## RAB30 (Ras-related protein Rab-30) in Homo sapiens

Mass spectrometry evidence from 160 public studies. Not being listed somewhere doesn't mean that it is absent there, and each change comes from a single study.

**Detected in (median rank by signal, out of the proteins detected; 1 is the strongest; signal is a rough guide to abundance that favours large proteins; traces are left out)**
parietal cortex; rank 90 of 3700 (1 study)
temporal lobe; rank 91 of 3800 (1 study)
occipital cortex; rank 190 of 3800 (1 study)
ovary; rank 150 of 2300 (1 study)
medulla oblongata; rank 190 of 2900 (1 study)
placenta; rank 190 of 2500 (1 study)
endometrium; rank 270 of 4000 (1 study)
adrenal gland; rank 370 of 3600 (1 study)
appendix; rank 320 of 2000 (1 study)
seminal vesicle; rank 350 of 1800 (1 study)
tonsil; rank 420 of 2200 (1 study)
anus; rank 500 of 2600 (1 study)
blastocyst; rank 890 of 5800 (1 study)
jejunal enterocytes; rank 1200 of 6200 (1 study)
2-cell embryo; rank 1400 of 6100 (1 study)
germinal vesicle oocytes; rank 1400 of 6000 (1 study)
iPSC-derived neural stem cells (Homo sapiens with Zika virus); rank 820 of 1500 (1 study)
blood platelets; rank 1100 of 2600 (4 studies, 1100 to 1200)
chorionic villi; rank 900 of 1500 (1 study)
iPSC-derived dopaminergic neurons; rank 2300 of 8800 (1 study)
thoracic aorta; rank 2000 of 6800 (1 study)
iPSC-derived neural stem cells; rank 960 of 1500 (1 study)
iPSC-derived neural stem cells (Homo sapiens with Dengue virus); rank 990 of 1500 (1 study)
jejunal mucosa; rank 2200 of 6400 (1 study)
monocyte-derived mature dendritic cells (Homo sapiens with Human alphaherpesvirus 2); rank 1800 of 3900 (1 study)
MCF7-TR cells; rank 1700 of 3100 (1 study)
monocyte-derived mature dendritic cells; rank 1900 of 3900 (1 study)
mature monocyte-derived dendritic cells (Homo sapiens with human herpesvirus 2); rank 1900 of 3800 (1 study)
mature monocyte-derived dendritic cells; rank 1900 of 3800 (1 study)
monocyte-derived mature dendritic cells (Homo sapiens with Human alphaherpesvirus 1); rank 1900 of 3900 (1 study)
platelets; rank 1900 of 3500 (5 studies, 1400 to 2700)
Ramos cells; rank 2700 of 6600 (1 study)
mature monocyte-derived dendritic cells (Homo sapiens with human herpesvirus 1); rank 2100 of 3800 (1 study)
iPSC-derived neurons; rank 2800 of 6900 (5 studies, 2000 to 5400)
iPSC-derived astrocytes; rank 2800 of 6800 (3 studies, 1800 to 4500)
temporal cortex; rank 2400 of 4800 (2 studies, 2100 to 2700)
CD4+ T cells; rank 3100 of 7700 (1 study)
MM.1S cells; rank 3000 of 6800 (5 studies, 2000 to 4100)
peripheral blood mononuclear cells; rank 2900 of 6500 (2 studies, 2800 to 3000)
iPSC-derived midbrain dopaminergic neurons; rank 3000 of 6800 (2 studies, 2300 to 3700)
IGROV1 cells; rank 2800 of 5200 (1 study)
dermal fibroblasts; rank 3400 of 7100 (2 studies, 3100 to 3700)
white matter; rank 3300 of 6900 (1 study)
SK-N-BE(2) cells; rank 3500 of 7600 (1 study)
gingival fibroblasts (Homo sapiens with Human alphaherpesvirus 1); rank 2900 of 5200 (1 study)
iPSC-derived neural cells; rank 3700 of 8300 (1 study)
differentiated neural progenitor cells; rank 3200 of 5900 (1 study)
liver; rank 3500 of 7000 (3 studies, 320 to 5000)
MIA PaCa-2 cells; rank 3900 of 8600 (1 study)
SK-MEL-2 cells; rank 3400 of 6600 (1 study)
HFFF-TERT fibroblasts (Homo sapiens with human cytomegalovirus); rank 3200 of 5800 (1 study)
KMS-34 cells; rank 2900 of 4700 (1 study)
PC-3 cells; rank 4100 of 9000 (1 study)
prefrontal cortex; rank 4100 of 8500 (1 study)
medulloblastoma; rank 4000 of 8200 (1 study)
MDA-MB-231-LM2 cells; rank 3300 of 5600 (1 study)
SUM159PT cells; rank 3300 of 5600 (1 study)
T47D cells; rank 3300 of 5600 (1 study)
medulloblastoma tumor; rank 4100 of 8300 (1 study)
MCF7 and T47D cells; rank 3900 of 7400 (1 study)
JeKo-1 cells; rank 3400 of 5500 (1 study)
iPSC-derived retinal pigment epithelium; rank 4000 of 7600 (1 study)
cortical organoids; rank 3700 of 6100 (1 study)
giant cell tumor of bone cells; rank 4000 of 7000 (1 study)
NCI-H929 cells; rank 4400 of 8500 (1 study)
BT-474 cells; rank 3600 of 5600 (1 study)
brain organoids (Homo sapiens with Oropouche virus); rank 3500 of 5200 (1 study)
proximal tubular epithelial cells; rank 3800 of 6400 (1 study)
intestinal organoid monolayers (Homo sapiens with microbial community); rank 3800 of 6300 (1 study)
SW1463 cells; rank 4500 of 8600 (1 study)
breast tumor; rank 4000 of 6700 (1 study)
osteoblasts; rank 4100 of 7100 (1 study)
H441 cells; rank 4300 of 7700 (2 studies, 3900 to 4800)
MCF-7 cells; rank 4000 of 6500 (8 studies, middle half 2900 to 4800)
OCI-Ly1 cells; rank 4400 of 7900 (1 study)
OVCAR-8 cells; rank 4100 of 6600 (1 study)
cultured adipocytes; rank 3900 of 6000 (1 study)
cerebral organoids; rank 4500 of 7700 (2 studies, 3700 to 5300)
PANC-1 cells; rank 4700 of 8500 (2 studies, 3900 to 5500)
NCI-H660 cells; rank 5000 of 9500 (1 study)
BE(2)-C cells; rank 4500 of 7400 (1 study)
ARPE-19 cells; rank 4800 of 8300 (1 study)
1BR3-hTERT cells; rank 4500 of 7400 (1 study)
lymphoma cell lines; rank 5000 of 9100 (1 study)
skin fibroblasts; rank 4500 of 7300 (2 studies, 3400 to 5600)
breast; rank 4500 of 7300 (1 study)
pancreatic islets; rank 4400 of 6900 (1 study)
colorectal tumor; rank 4800 of 8000 (2 studies, 3200 to 6300)
LNCaP cells; rank 5000 of 8800 (1 study)
induced neurons; rank 4700 of 7600 (3 studies, 1900 to 4700)
fibroblasts (Homo sapiens with Murine respirovirus); rank 4600 of 7300 (1 study)
fibroblasts; rank 4600 of 7300 (1 study)
SH-SY5Y cells; rank 5300 of 9400 (4 studies, 4900 to 6300)
hepatic stellate cells; rank 4400 of 6400 (1 study)
iPSC-derived macrophages; rank 5200 of 9100 (1 study)
SW620 cells; rank 4700 of 7300 (2 studies, 4300 to 5100)
valve interstitial cells; rank 4800 of 7600 (1 study)
LP-1 cells; rank 5000 of 8100 (1 study)
OPM-2 cells; rank 5000 of 8100 (1 study)
kidney tubular epithelial cells; rank 5300 of 9200 (1 study)
osteosarcoma cells; rank 4700 of 7100 (1 study)
MDA-MB-231 cells; rank 4900 of 7500 (4 studies, 3400 to 5600)
fibroblasts (Homo sapiens with Human betaherpesvirus 5); rank 4700 of 6900 (1 study)
head and neck squamous cell carcinoma tumor; rank 5500 of 9200 (1 study)
IMR-90 cells; rank 5000 of 7500 (1 study)
NB1 cells; rank 5300 of 8300 (2 studies, 3800 to 6700)
retinal pigment epithelium; rank 4900 of 7100 (1 study)
LM2 cells; rank 5100 of 7400 (1 study)
JJN-3 cells; rank 5400 of 8400 (1 study)
BT-549 cells; rank 5100 of 7500 (1 study)
U2OS cells; rank 5800 of 9300 (2 studies, 5800 to 5900)
SW480 cells; rank 5400 of 7900 (1 study)
iPSC-derived cardiomyocytes; rank 6300 of 11000 (1 study)
NALM-6 cells; rank 5500 of 8100 (1 study)
embryoid bodies; rank 6000 of 9500 (1 study)
Mast97 cells; rank 5700 of 8700 (1 study)
KCNR cells; rank 5800 of 8700 (1 study)
blood outgrowth endothelial cells; rank 5700 of 8300 (1 study)
MAST109 cells; rank 5800 of 8700 (1 study)
Huh7 cells; rank 5800 of 8600 (2 studies, 5000 to 6600)
PSN1 cells; rank 5900 of 8900 (1 study)
kidney endothelial cells; rank 5800 of 8500 (1 study)
induced pluripotent stem cells; rank 6300 of 9600 (3 studies, 3700 to 6700)
1321N1 cells; rank 7000 of 11000 (1 study)

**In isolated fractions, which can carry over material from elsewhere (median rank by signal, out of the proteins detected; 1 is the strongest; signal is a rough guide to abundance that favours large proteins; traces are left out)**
NCCIT cells, membranes; rank 220 of 3400 (1 study)
HEK293T cells, REEP5-positive ER membrane vesicles; rank 390 of 3700 (1 study)
HEK293T cells, SEC61b-positive ER membrane vesicles; rank 460 of 1700 (1 study)
HEK293T cells, microsomes; rank 1600 of 6400 (1 study)

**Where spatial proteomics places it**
Golgi apparatus, including endosome and lysosome; HCC827 cells, MCF7 cells, NCI-H322 cells
golgi apparatus; HEK293 cells
plasma membrane; SGBS preadipocytes

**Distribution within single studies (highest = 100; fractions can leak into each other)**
MCF7 cells 100, LCC2 cells 53, BT-549 cells 50, SK-BR-3 cells 44, down to HCC1937 cells 27
MCF7 cells 100, MDA-MB-157 cells 76, CAL-51 cells 65, T47D cells 56, down to HCC1143 cells 23
SUM185PE cells 100, HCC2157 cells 71, BT-549 cells 63, MDA-MB-231 cells 60, down to HCC1937 cells 34
MN-60 cells 100, 380 cells 43, CCRF-SB cells 37, COG-LL-356h cells 34, down to MOLT-14 cells 6
fractions of HEK293T cells: REEP5-positive ER membrane vesicles 100, microsomes 23, whole 8
fractions of HEK293T cells: SEC61b-positive ER membrane vesicles 100, microsomes 57, whole 27

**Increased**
6 Gy irradiation (48 h) vs untreated, in PBRM1 knockout cells [human 1BR3-hTERT immortalized fibroblasts]: 1.3× (n=2)
22Rv1 prostate cancer cells vs benign RWPE-1 cells, both in MEM [human 22Rv1 prostate cancer cells vs human RWPE-1 benign prostate epithelial cells]: 1.9× (n=3)
osteogenic induction for 14 days vs growth medium (day 0), mock control cells [human ASC/TERT1 adipose-derived mesenchymal stem cells carrying an empty vector]: 4.7× (n=3)
7 h after BCR stimulation vs before stimulation [primary chronic lymphocytic leukemia B cells from peripheral blood of patients, cultured ex vivo]: 1.9× (n=6)
12 h after BCR stimulation vs before stimulation [primary chronic lymphocytic leukemia B cells from peripheral blood of patients, cultured ex vivo]: 2.5× (n=6)
24 h after BCR stimulation vs before stimulation [primary chronic lymphocytic leukemia B cells from peripheral blood of patients, cultured ex vivo]: 3.3× (n=6)
48 h after BCR stimulation vs before stimulation [primary chronic lymphocytic leukemia B cells from peripheral blood of patients, cultured ex vivo]: 2.4× (n=6)
96 h after BCR stimulation vs before stimulation [primary chronic lymphocytic leukemia B cells from peripheral blood of patients, cultured ex vivo]: 2.2× (n=6)
60 days of differentiation vs undifferentiated stem cells [human neocortex-derived neuroepithelial stem cell cultures]: 1.7× (n=3)
90 days of differentiation vs undifferentiated stem cells [human neocortex-derived neuroepithelial stem cell cultures]: 1.9× (n=3)
120 days of differentiation vs undifferentiated stem cells [human neocortex-derived neuroepithelial stem cell cultures]: 3.8× (n=2)
narciclasine (24 h) vs DMSO [human HMC3 microglial cells]: 1.6× (n=3)
replicative senescent vs proliferative, both ATP-supplemented [NP-40-insoluble fraction of human IMR90 lung fibroblasts]: 1.6× (n=4)
replicative senescent vs proliferative [total lysate of human IMR90 lung fibroblasts]: 1.6× (n=4)
replicative senescence vs proliferative cells [human IMR90 lung fibroblasts]: 1.5× (n=4)
Ngn2-induced neurons (18 days) vs hiPSCs [human hiPSC-derived Ngn2-induced neurons vs human hiPSCs]: 10× (n=2)
day 1 vs day 0 of neuronal differentiation [H9 human embryonic stem cells differentiating into induced neurons by NGN2 induction]: 3.5× (n=2)
day 2 vs day 0 of neuronal differentiation [H9 human embryonic stem cells differentiating into induced neurons by NGN2 induction]: 2.8× (n=2)
day 8 vs day 0 of neuronal differentiation [H9 human embryonic stem cells differentiating into induced neurons by NGN2 induction]: 1.8× (n=2)
day 10 vs day 0 of neuronal differentiation [H9 human embryonic stem cells differentiating into induced neurons by NGN2 induction]: 2.1× (n=2)
day 12 vs day 0 of neuronal differentiation [H9 human embryonic stem cells differentiating into induced neurons by NGN2 induction]: 2.3× (n=2)
ATG12 knockout vs wild type [human H9 embryonic stem cell-derived induced neurons at day 20 of differentiation]: 1.5× (n=4)
day 7 of neuronal induction vs undifferentiated iPSCs [human iPSC-derived cells carrying doxycycline-inducible NGN2, cultured feeder-free]: 2.7× (n=3)
day 14 of neuronal induction vs undifferentiated iPSCs [human iPSC-derived cells carrying doxycycline-inducible NGN2, cultured feeder-free]: 3.3× (n=3)
day 3 of neuronal differentiation vs undifferentiated iPSCs [human KOLF2.1J iPSCs differentiated into neurons in culture]: 1.7× (n=5)
day 7 of neuronal differentiation vs undifferentiated iPSCs [human KOLF2.1J iPSCs differentiated into neurons in culture]: 3.5× (n=5)
day 10 of neuronal differentiation vs undifferentiated iPSCs [human KOLF2.1J iPSCs differentiated into neurons in culture]: 3.2× (n=5)
day 14 of neuronal differentiation vs undifferentiated iPSCs [human KOLF2.1J iPSCs differentiated into neurons in culture]: 3.7× (n=5); this study has 2 more such comparisons
day 7 of differentiation vs day 0 iPSCs [human Ff-I01 iPSCs differentiated into hepatocyte-like cells in 2D culture]: 1.7× (n=3)
day 13 of differentiation vs day 0 iPSCs [human Ff-I01 iPSCs differentiated into hepatocyte-like cells in 2D culture]: 1.5× (n=3)
basal-out suspension culture vs Matrigel culture, both in differentiation medium for 6 days [human jejunal enteroids derived from adult stem cells]: 11× (n=4)
apical-out suspension culture vs Matrigel culture, both in differentiation medium for 6 days [human jejunal enteroids derived from adult stem cells]: 13× (n=4)
MYLIP knockdown vs non-targeting control [lysosomes isolated by Lyso-IP from human K562 CRISPRi cells (total lysosomal extract)]: 1.4× (n=3)
triciribine (6 h) vs DMSO (6 h) [human KASUMI-10 acute lymphoblastic leukemia cells]: 1.3× (n=4)
triciribine (24 h) vs DMSO (24 h) [human KASUMI-10 acute lymphoblastic leukemia cells]: 1.3× (n=4)
stimulation (anti-CD3/CD28, IL-12, IL-18, 18 h) vs IL-2 only [IL-2 expanded human MAIT cells isolated from blood and cultured]: 1.7× (n=4)
long-term estrogen-deprived (LTED) vs parental, both serum-starved and unstimulated [human MCF7 breast cancer cells]: quantified only in LTED 0 min (n=3)
tamoxifen-resistant (TAMR) vs parental, both serum-starved and unstimulated [human MCF7 breast cancer cells]: quantified only in TAMR 0 min (n=3)
long-term estrogen-deprived (LTED) cells in their own estrogen-free medium vs parental cells in normal medium [human MCF7 breast cancer cells]: quantified only in LTED (n=3)
tamoxifen-resistant (TAMR) cells with 4-hydroxytamoxifen vs parental cells in normal medium [human MCF7 breast cancer cells]: quantified only in TAMR (n=3)
palbociclib (7 days) vs DMSO, in serum-containing medium [human MDA-MB-231 breast cancer cells]: 1.4× (n=2)
palbociclib (7 days) vs DMSO, serum-free medium for the last 24 h [human MDA-MB-231 breast cancer cells]: 1.3× (n=3)
RMC-7977 (168 h) vs DMSO [human PANC-1 pancreatic cancer cells]: 1.5× (n=3)
sotorasib (5 days) vs DMSO [human pancreatic ductal adenocarcinoma cells]: 1.7× (n=3)
JWJ-01-306 (5 days) vs DMSO [human pancreatic ductal adenocarcinoma cells]: 1.8× (n=3)
PC3 prostate cancer cells vs benign RWPE-1 cells, both in MEM [human PC3 prostate cancer cells vs human RWPE-1 benign prostate epithelial cells]: 3.5× (n=3)
day 3 vs day 0 of neuronal induction, 2D culture [human ReNcell neural stem cells differentiated into neurons]: 2.1× (n=2)
day 8 vs day 0 of neuronal induction, 2D culture [human ReNcell neural stem cells differentiated into neurons]: 3.8× (n=2)
day 18 vs day 0 of neuronal induction, 2D culture [human ReNcell neural stem cells differentiated into neurons]: 3.8× (n=2)
day 3 vs day 0 of neuronal induction, 3D culture [human ReNcell neural stem cells differentiated into neurons]: 2× (n=2); this study has 2 more such comparisons
FT671 vs DMSO, undifferentiated [human SH-SY5Y neuroblastoma cells]: 1.7× (n=3)
differentiation for 10 days vs undifferentiated, wild type [human SH-SY5Y neuroblastoma cells]: 1.9× (n=3)
DOT1L inhibitor plus EZH2 inhibitor vs DMSO [human SU-DHL-6 diffuse large B cell lymphoma cells]: 1.6× (n=4)
MZ1-resistant vs parental [human SUM159 breast cancer cells]: 1.6× (n=4)

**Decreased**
EBV infection (2 days) vs uninfected [primary B cells isolated from human peripheral blood and cultured]: 1.4× (n=3)
EBV infection (4 days) vs uninfected [primary B cells isolated from human peripheral blood and cultured]: 1.9× (n=3)
EBV infection (7 days) vs uninfected [primary B cells isolated from human peripheral blood and cultured]: 2.1× (n=3)
EBV infection (14 days) vs uninfected [primary B cells isolated from human peripheral blood and cultured]: 1.9× (n=3)
EBV infection (28 days) vs uninfected [primary B cells isolated from human peripheral blood and cultured]: 1.8× (n=3)
Torin vs DMSO [cultured human cells (FamC set)]: 1.6× (n=4)
HSV-1 infection 36 h vs 0 h [human gingival fibroblasts cultured in vitro]: 1.5× (n=3)
HSV-1 infection 48 h vs 0 h [human gingival fibroblasts cultured in vitro]: 1.5× (n=3)
HSV-1 infection 72 h vs 0 h [human gingival fibroblasts cultured in vitro]: 1.7× (n=3)
10 mM FAC with copper vs untreated [human Huh7 hepatoma cells]: 1.6× (n=4)
iPSC 201B7 vs parental dermal fibroblasts [human induced pluripotent stem cells 201B7 vs human dermal fibroblasts HDF1388 in culture]: 4.2× (n=3)
transformed M1B26 cells vs MCF10A cells [FACS-sorted green-labelled human M1B26 cells (transformed MCF10A derivative) vs FACS-sorted red-labelled human MCF10A breast epithelial cells]: 1.7× (n=5)
IFN-γ (24 h) vs no IFN-γ, both with PTP4A1 siRNA [human NCI-H1944 lung adenocarcinoma cells]: 1.4× (n=3)
IFN-γ (48 h) vs no IFN-γ, both with PTP4A1 siRNA [human NCI-H1944 lung adenocarcinoma cells]: 1.6× (n=3)
DOT1L inhibitor plus EZH2 inhibitor vs DMSO [human OCI-Ly8 diffuse large B cell lymphoma cells]: 1.6× (n=4)
temozolomide for 6 days vs untreated [human U251 glioblastoma cells under continuous temozolomide treatment]: quantified only in Day 0 (n=5)
reconditioning with whole blood vs decellularized [tissue-engineered human veins]: 1.3× (n=15)

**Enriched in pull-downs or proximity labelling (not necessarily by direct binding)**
GFP-VPS4a pull-down vs GFP control pull-down [anti-GFP pull-downs from human U2OS cells]: quantified only in VPS4a bait (n=3)

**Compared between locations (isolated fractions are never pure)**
membrane/organelle fraction vs cytosol, resting cells [Homo sapiens CD4+ T cells]: 3× higher (n=3)
microsomes vs cell lysate [human HEK293T cells expressing cleavable epitope-tagged REEP5]: 2.4× higher (n=3)
microsomes vs cell lysate [human HEK293T cells expressing cleavable epitope-tagged SEC61b]: 2× higher (n=3)

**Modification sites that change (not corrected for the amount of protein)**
S185 phosphorylation (Q15771): 30 min anti-IgM stimulation vs unstimulated, both with DMSO solvent [human BL-2 Burkitt lymphoma cells]: 1.7× higher (n=2)
S185 phosphorylation (Q15771): CRP-XL (10 µg/ml, 5 min) vs resting [washed blood platelets from healthy adult volunteers]: 2.1× higher (n=5)
S73 phosphorylation (Q15771): 30 min anti-IgM stimulation vs unstimulated, both with DMSO solvent [human BL-2 Burkitt lymphoma cells]: 3.3× higher (n=2)
T178 phosphorylation (Q15771): 30 min anti-IgM stimulation vs unstimulated, both with DMSO solvent [human BL-2 Burkitt lymphoma cells]: 1.6× higher (n=2)